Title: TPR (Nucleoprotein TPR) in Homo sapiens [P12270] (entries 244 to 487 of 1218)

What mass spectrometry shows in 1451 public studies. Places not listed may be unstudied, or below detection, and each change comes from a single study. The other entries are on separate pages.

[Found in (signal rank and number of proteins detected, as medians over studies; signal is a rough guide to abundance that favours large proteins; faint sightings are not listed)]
  liver sinusoidal endothelial cells	no. 410 of 6800 (1 study)
  skin-derived mast cells	no. 320 of 4100 (1 study)
  induced regulatory T cells	no. 290 of 3500 (1 study)
  A549 cells (Homo sapiens with Influenza B virus)	no. 360 of 5300 (1 study)
  memory T cells	no. 370 of 5500 (1 study)
  HUVEC-CS cells	no. 390 of 5900 (1 study)
  THP-1 cells (Homo sapiens with Semliki Forest virus)	no. 350 of 4900 (1 study)
  1411H cells	no. 230 of 2100 (1 study)
  iPSC-derived podocytes	no. 290 of 3400 (1 study)
  umbilical cord blood	no. 240 of 2200 (1 study)
  PNT1A cells	no. 370 of 5300 (1 study)
  OCI-AML3 cells	no. 340 of 4300 (3 studies, 180 to 630)
  H4 cells	no. 370 of 5100 (1 study)
  low-grade serous ovarian carcinoma cell lines	no. 380 of 5500 (1 study)
  bone marrow plasma cells	no. 360 of 4900 (2 studies, 76 to 650)
  HEK293T cells (Homo sapiens with Human immunodeficiency virus 2)	no. 150 of 820 (1 study)
  HFF-1 cells (Homo sapiens with Human betaherpesvirus 5)	no. 370 of 5100 (1 study)
  BxPC-3 cells	no. 300 of 3300 (3 studies, 300 to 540)
  neural stem cell spheroids	no. 270 of 2600 (1 study)
  regulatory T cells	no. 290 of 3100 (1 study)
  colon cancer cells	no. 410 of 6100 (1 study)
  craniopharyngioma	no. 320 of 3600 (1 study)
  GAMG cells	no. 450 of 7000 (2 studies, 380 to 520)
  RMG-1 cells	no. 270 of 2500 (1 study)
  T-ALL cells	no. 370 of 4800 (2 studies, 100 to 650)
  SW48 cells	no. 320 of 3400 (1 study)
  A549 cells	no. 430 of 6200 (30 studies, middle half 200 to 1000)
  HMC3 cells	no. 490 of 8100 (2 studies, 340 to 650)
  U2OS cells	no. 380 of 4800 (20 studies, middle half 240 to 770)
  SK-OV-3 cells	no. 350 of 3900 (5 studies, 220 to 980)
  BT-474 cells	no. 430 of 5800 (4 studies, 50 to 1300)
  KARPAS-45 cells	no. 330 of 3400 (1 study)
  hTERT RPE-1 cells	no. 480 of 7100 (3 studies, 86 to 1100)
  SCaBER cells	no. 420 of 5400 (1 study)
  HPNE cells	no. 400 of 4900 (1 study)
  A-498 cells	no. 420 of 5300 (2 studies, 89 to 750)
  bronchial epithelial cells (Homo sapiens with Severe acute respiratory syndrome-related coronavirus)	no. 420 of 5400 (1 study)
  MOLT-16 cells	no. 340 of 3400 (1 study)
  naive T cells	no. 430 of 5400 (1 study)
  astrocytes	no. 370 of 4000 (3 studies, 140 to 1700)
  LN-229 cells	no. 320 of 2900 (1 study)
  A2780 cells	no. 460 of 6100 (4 studies, 200 to 580)
  glioblastoma stem cells	no. 320 of 2900 (2 studies, 180 to 460)
  HPB-ALL cells	no. 340 of 3200 (1 study)
  CD4+ T cells	no. 430 of 5200 (4 studies, 280 to 660)
  AMO-1 cells	no. 380 of 3900 (2 studies, 350 to 400)
  CHLA-266 cells	no. 310 of 2700 (1 study)
  dermal lymphatic endothelial cells	no. 410 of 4600 (1 study)
  endothelial cells	no. 310 of 2700 (2 studies, 110 to 520)
  prostate cancer cells	no. 510 of 7100 (3 studies, 140 to 990)
  bronchial epithelial cells (Homo sapiens with Severe acute respiratory syndrome coronavirus 2)	no. 450 of 5400 (1 study)
  conventional CD4+ T cells	no. 340 of 3000 (1 study)
  HaCaT cells	no. 350 of 3200 (8 studies, middle half 270 to 580)
  A549 cells (Homo sapiens with Severe acute respiratory syndrome coronavirus 2)	no. 400 of 4100 (4 studies, 71 to 1400)
  NB1 cells	no. 570 of 8300 (2 studies, 36 to 1100)
  MIA PaCa-2 cells	no. 450 of 5200 (12 studies, middle half 320 to 870)
  DAOY cells	no. 480 of 5900 (2 studies, 340 to 630)
  HEK293T cells	no. 430 of 4700 (50 studies, middle half 150 to 850)
  U251 cells	no. 460 of 5400 (3 studies, 240 to 1000)
  HAP1 cells	no. 530 of 7000 (12 studies, middle half 78 to 850)
  Caco-2 cells	no. 440 of 4900 (6 studies, 120 to 980)
  bone marrow leukemic blasts	no. 300 of 2200 (1 study)
  SW620 cells	no. 450 of 5000 (6 studies, 160 to 940)
  pluripotent stem cell-derived neurons	no. 410 of 4100 (1 study)
  SH-SY5Y cells	no. 550 of 7100 (16 studies, middle half 180 to 950)
  HSC-6 cells	no. 370 of 3200 (1 study)
  spleen	no. 370 of 3200 (1 study)
  ovarian carcinoma	no. 440 of 4400 (1 study)
  ChiPS4 cells	no. 410 of 3900 (1 study)
  choroid plexus organoids	no. 520 of 6300 (1 study)
  neural stem cells	no. 610 of 8400 (2 studies, 560 to 650)
  H4 neuroglioma cells	no. 390 of 3500 (1 study)
  brain microvascular endothelial cells	no. 460 of 4900 (5 studies, 440 to 890)
  T-REx-293 cells	no. 560 of 7100 (2 studies, 300 to 820)
  dermal microvascular endothelial cells	no. 550 of 6700 (2 studies, 35 to 1100)
  ACH-3P cells	no. 340 of 2600 (1 study)
  meibomian gland carcinoma cells	no. 410 of 3800 (1 study)
  enteroids	no. 540 of 6300 (1 study)
  small airway	no. 360 of 2600 (1 study)
  Mast97 cells	no. 650 of 8700 (1 study)
  liver spheroids	no. 530 of 5900 (1 study)
  heart left ventricle	no. 510 of 5500 (3 studies, 340 to 1400)
  AML blasts	no. 530 of 5800 (2 studies, 310 to 740)
  SEM cells	no. 630 of 8100 (1 study)
  gastric tumor tissue immune cells	no. 280 of 1600 (1 study)
  fibroblasts	no. 540 of 5700 (6 studies, 92 to 2000)
  N/TERT keratinocytes	no. 490 of 4700 (1 study)
  RD cells	no. 630 of 7700 (2 studies, 140 to 1100)
  IGROV1 cells	no. 520 of 5200 (1 study)
  bronchial epithelial cells	no. 440 of 3700 (3 studies, 440 to 1200)
  trophectoderm-like cells	no. 670 of 8600 (1 study)
  hepatic stellate cells	no. 580 of 6400 (1 study)
  LPS141 cells	no. 590 of 6600 (1 study)
  hematopoietic stem cells	no. 430 of 3500 (1 study)
  MFM223 and MDA-MB-231 cells	no. 610 of 6900 (1 study)
  cerebral organoids	no. 540 of 5400 (9 studies, middle half 420 to 680)
  CD3+ T cells	no. 410 of 3100 (1 study)
  HepG2 cells	no. 560 of 5800 (21 studies, middle half 370 to 1100)
  cortical organoids	no. 510 of 4800 (5 studies, 42 to 890)
  RPTEC/TERT1 cells	no. 430 of 3300 (2 studies, 320 to 540)
  HSB-2 cells	no. 430 of 3300 (1 study)
  NCI-H838 cells	no. 420 of 3100 (1 study)
  trophectoderm stem cells	no. 420 of 3000 (1 study)
  neural progenitor cells	no. 580 of 5700 (5 studies, 160 to 790)
  iPSC-derived neural stem cells (Homo sapiens with Zika virus)	no. 300 of 1500 (1 study)
  podocytes	no. 400 of 2700 (2 studies, 360 to 440)
  gastric tumor tissue	no. 300 of 1500 (1 study)
  RPMI-8226 cells	no. 540 of 4900 (3 studies, 58 to 570)
  OVCAR-3 cells	no. 670 of 7300 (3 studies, 460 to 1300)
  adipose tissue mast cells	no. 430 of 3000 (1 study)
  honeycomb cyst airway	no. 470 of 3500 (1 study)
  HBEC3-KT cells	no. 540 of 4600 (1 study)
  kidney cortex	no. 450 of 3100 (3 studies, 250 to 1700)
  LNCaP-abl cells	no. 350 of 1900 (1 study)
  B-ALL cells	no. 340 of 1800 (1 study)
  MAST109 cells	no. 750 of 8700 (1 study)
  EBC-1 cells	no. 570 of 5000 (2 studies, 80 to 1100)
  T24 cells	no. 540 of 4400 (4 studies, 120 to 1200)
  A431/CCKBR cells	no. 480 of 3500 (1 study)
  iris	no. 430 of 2800 (1 study)
  hCMEC/D3 cells	no. 600 of 5500 (2 studies, 470 to 730)
  PSN1 cells	no. 770 of 8900 (1 study)
  SW480 cells	no. 660 of 6500 (9 studies, middle half 500 to 850)
  MM.1S cells	no. 610 of 5600 (8 studies, middle half 230 to 840)
  HCC38 cells	no. 250 of 960 (1 study)
  colorectal cancer organoids	no. 650 of 6200 (3 studies, 48 to 1200)
  SGBS preadipocytes	no. 420 of 2600 (1 study)
  NT2 cells	no. 650 of 6100 (2 studies, 400 to 900)
  HEK293 cells	no. 620 of 5500 (51 studies, middle half 350 to 1000)
  Jurkat cells	no. 640 of 5900 (18 studies, middle half 380 to 1300)
  ovarian tumor	no. 720 of 7300 (3 studies, 510 to 1500)
  skin mast cells	no. 450 of 2900 (1 study)
  brainstem organoids	no. 470 of 3000 (1 study)
  SK-N-BE(2) cells	no. 690 of 6600 (2 studies, 180 to 1200)
  H1792 cells	no. 460 of 2900 (1 study)
  H1944 cells	no. 440 of 2700 (1 study)
  Calu-3 cells (Homo sapiens with Severe acute respiratory syndrome coronavirus 2)	no. 740 of 7400 (4 studies, 60 to 1700)
  synovial fibroblasts	no. 550 of 4100 (2 studies, 340 to 760)
  Ishikawa cells	no. 630 of 5400 (2 studies, 48 to 1200)
  KCNR cells	no. 800 of 8700 (1 study)
  H292 cells	no. 350 of 1700 (1 study)
  AsPC-1 cells	no. 550 of 4000 (3 studies, 320 to 580)
  KM12 cells	no. 640 of 5500 (2 studies, 390 to 900)
  Huh7 cells	no. 700 of 6500 (14 studies, middle half 490 to 1000)
  A375 cells	no. 650 of 5600 (16 studies, middle half 380 to 880)
  pancreatic tumor epithelium	no. 490 of 3200 (1 study)
  MCF7-TR cells	no. 320 of 1300 (1 study)
  HFE cells	no. 360 of 1700 (1 study)
  JSQ-3 cells	no. 510 of 3300 (1 study)
  cancer-associated fibroblasts	no. 730 of 6700 (2 studies, 170 to 1300)
  neuroblastoma cells	no. 470 of 2700 (2 studies, 120 to 810)
  K562 cells	no. 690 of 5900 (24 studies, middle half 350 to 920)
  PEO1 cells	no. 710 of 6300 (1 study)
  patient-derived glioblastoma cells	no. 580 of 4100 (1 study)
  OV81.2 cells	no. 770 of 7200 (1 study)
  medulloblastoma	no. 800 of 7700 (2 studies, 410 to 1200)
  SK-BR-3 cells	no. 680 of 5600 (3 studies, 110 to 1100)
  2102Ep cells	no. 520 of 3200 (1 study)
  NCI-H1975 cells	no. 680 of 5500 (2 studies, 470 to 880)
  THP-1 cells	no. 600 of 4400 (19 studies, middle half 270 to 1100)
  BLM cells	no. 800 of 7700 (1 study)
  articular chondrocytes	no. 780 of 7200 (1 study)
  metastatic pancreatic ductal adenocarcinoma tumor	no. 770 of 7000 (1 study)
  MCF10A cells	no. 540 of 3400 (11 studies, middle half 420 to 960)
  kidney tubules	no. 650 of 5000 (1 study)
  meningioma	no. 370 of 1600 (2 studies, 240 to 500)
  ARPE-19 cells	no. 760 of 6600 (2 studies, 84 to 1400)
  NBL-S cells	no. 580 of 3900 (1 study)
  MO3.13 cells	no. 400 of 1800 (4 studies, 160 to 530)
  HUVEC	no. 740 of 6300 (6 studies, 210 to 1400)
  RT-112 cells	no. 480 of 2600 (2 studies, 200 to 760)
  MV4-11 cells	no. 750 of 6300 (6 studies, 220 to 1000)
  imBMEP-A cells	no. 560 of 3500 (1 study)
  WPMY-1 cells	no. 520 of 3100 (1 study)
  T cells	no. 580 of 3700 (7 studies, 280 to 1200)
  DLD-1 cells	no. 590 of 3800 (9 studies, middle half 480 to 820)
  A673 cells	no. 730 of 5900 (2 studies, 450 to 1000)
  induced neurons	no. 740 of 5900 (5 studies, 120 to 1900)
  trophoblast stem cells	no. 700 of 5200 (2 studies, 93 to 1300)
  iPSC-derived endothelial cells	no. 800 of 6700 (1 study)
  HPAF-II cells	no. 500 of 2700 (3 studies, 450 to 600)
  iPSC-derived neural stem cells (Homo sapiens with Dengue virus)	no. 380 of 1500 (1 study)
  MCF-7 cells	no. 660 of 4600 (33 studies, middle half 210 to 920)
  skin tumor	no. 790 of 6500 (1 study)
  Panc-1 cells	no. 720 of 5300 (9 studies, middle half 530 to 790)
  BPH1 cells	no. 390 of 1600 (1 study)
  PL45 cells	no. 490 of 2500 (1 study)
  22Rv1 cells	no. 700 of 5100 (9 studies, middle half 170 to 970)
  Calu-3 cells	no. 850 of 7400 (2 studies, 73 to 1600)
  telencephalic organoids	no. 760 of 5900 (1 study)
  low-grade serous ovarian cancer cells	no. 580 of 3400 (1 study)
  EGI-1 cells	no. 760 of 5800 (1 study)
  RPE1 cells	no. 610 of 3800 (4 studies, 370 to 670)
  iPSC-derived cortical neurons	no. 740 of 5500 (2 studies, 260 to 1200)
  glioma stem cells	no. 840 of 7000 (3 studies, 770 to 890)
  metastatic tumor	no. 460 of 2100 (1 study)
  stem cell-derived islets	no. 690 of 4700 (1 study)
  AML cells	no. 770 of 5800 (4 studies, 42 to 1200)
  Huh-7 Lunet cells	no. 530 of 2700 (1 study)
  pluripotent stem cells	no. 760 of 5600 (1 study)
  NIH:OVCAR-3 cells	no. 720 of 4900 (1 study)
  iPSC-derived neural stem cells	no. 400 of 1500 (1 study)
  NLF cells	no. 620 of 3600 (1 study)
  Flp-In 293 cells	no. 900 of 7700 (1 study)
  Ramos cells	no. 690 of 4500 (5 studies, 270 to 1100)
  neurons	no. 780 of 5800 (1 study)
  SQ20B cells	no. 590 of 3200 (1 study)
  SU-DIPGXIII cells	no. 530 of 2600 (1 study)
  HEK293A cells	no. 690 of 4400 (1 study)
  white matter	no. 870 of 6900 (1 study)
  dermis	no. 500 of 2300 (3 studies, 180 to 1300)
  OVSAHO cells	no. 740 of 5000 (1 study)
  HEK293T cells (Homo sapiens with Severe acute respiratory syndrome coronavirus 2)	no. 760 of 5200 (1 study)
  vertebra	no. 800 of 5700 (1 study)
  ES-2 cells	no. 730 of 4800 (1 study)
  Capan-2 cells	no. 520 of 2400 (3 studies, 420 to 790)
  PC-3 cells	no. 800 of 5800 (10 studies, middle half 470 to 1300)
  H460 cells	no. 740 of 4800 (2 studies, 420 to 1100)
  CuFi-5 cells	no. 650 of 3700 (1 study)
  OV231 cells	no. 910 of 7200 (1 study)
  ACHN cells	no. 630 of 3400 (1 study)
  ECRF24 cells	no. 620 of 3300 (1 study)
  double-positive cells	no. 820 of 5800 (1 study)
  MOLM-13 cells	no. 750 of 4800 (4 studies, 200 to 1000)
  placenta barrier model	no. 910 of 7000 (1 study)
  dental pulp stem cells	no. 720 of 4400 (1 study)
  VCaP cells	no. 860 of 6300 (2 studies, 310 to 1400)
  pancreatic islets	no. 750 of 4700 (3 studies, 260 to 1900)
  myoblasts (Homo sapiens with Zika virus)	no. 630 of 3300 (1 study)
  right atrial appendage	no. 690 of 3900 (1 study)
  KURAMOCHI cells	no. 790 of 5100 (1 study)
  granulosa cells	no. 700 of 4000 (4 studies, 480 to 1300)
  NUGC cells	no. 530 of 2200 (1 study)
  right atrium	no. 810 of 5200 (2 studies, 440 to 1200)
  THP-1 cells (Homo sapiens with Mycobacterium marinum)	no. 620 of 3100 (1 study)
  colon	no. 750 of 4400 (6 studies, 170 to 970)
  BT-20 cells	no. 880 of 6000 (2 studies, 60 to 1700)
  low-density neutrophils	no. 650 of 3200 (1 study)
  HPAC cells	no. 560 of 2400 (3 studies, 320 to 930)
  SUP-T1 cells	no. 600 of 2700 (2 studies, 330 to 860)
  AC16 cells	no. 930 of 6500 (2 studies, 670 to 1200)
  MKN cells	no. 550 of 2200 (1 study)
  RD cells (Homo sapiens with Enterovirus A71)	no. 590 of 2600 (1 study)
  MEG-01 cells	no. 1000 of 7300 (2 studies, 990 to 1000)